## Peroxiredoxin-1 (prdx2), Danio rerio

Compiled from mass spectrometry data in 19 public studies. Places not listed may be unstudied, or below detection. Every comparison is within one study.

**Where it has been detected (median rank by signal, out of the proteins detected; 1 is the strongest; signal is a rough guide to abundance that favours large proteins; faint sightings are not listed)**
• liver  #50 of 3000 (2 studies, 20 to 79)
• PAC2 cells  #100 of 6400 (1 study)
• atrium  #120 of 5300 (1 study)
• testis  #66 of 1100 (1 study)
• sperm  #140 of 4700 (1 study)
• larval trunk  #170 of 5700 (1 study)
• eye  #120 of 1700 (2 studies, 96 to 140)
• heart  #100 of 1200 (1 study)
• ventricle  #220 of 5000 (1 study)
• embryo  #120 of 1500 (3 studies, 78 to 130)
• endothelial cells  #140 of 2000 (1 study)
• tectum and habenula  #92 of 720 (1 study)
• larva  #130 of 1300 (1 study)
• heart atrium  #130 of 830 (1 study)
• telencephalon  #120 of 700 (1 study)
• medulla oblongata  #140 of 580 (1 study)
• heart ventricle  #130 of 440 (1 study)
• gastrointestinal tract  #420 of 1700 (1 study)

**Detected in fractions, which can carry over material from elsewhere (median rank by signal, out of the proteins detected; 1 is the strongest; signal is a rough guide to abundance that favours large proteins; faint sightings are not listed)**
• lens, cortex  #210 of 1600 (1 study)
• lens, nucleus  #210 of 1500 (1 study)
• retina photoreceptors, outer segments  #230 of 1000 (1 study)

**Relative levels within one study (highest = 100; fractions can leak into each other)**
• fractions of heart ventricle: whole 100, half-decellularized extracellular matrix 49, decellularized extracellular matrix 46